# CHLRE_17g707900v5 – Uncharacterized protein, Chlamydomonas reinhardtii

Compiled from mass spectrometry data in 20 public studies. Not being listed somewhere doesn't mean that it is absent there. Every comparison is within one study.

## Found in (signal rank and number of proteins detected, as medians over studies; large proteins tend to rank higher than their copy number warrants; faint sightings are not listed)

  cultured cells | rank 800 of 2600 (19 studies, middle half 710 to 950)

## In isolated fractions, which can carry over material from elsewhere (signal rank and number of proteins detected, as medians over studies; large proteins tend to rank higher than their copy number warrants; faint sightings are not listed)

  thylakoids, BN-PAGE gel region | rank 160 of 820 (1 study)

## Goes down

  Chlamydomonas reinhardtii CC-4349 cells grown photoautotrophically; very low CO2 (24 h) vs high CO2, in CP12 deletion mutant: 1.6x (n=6)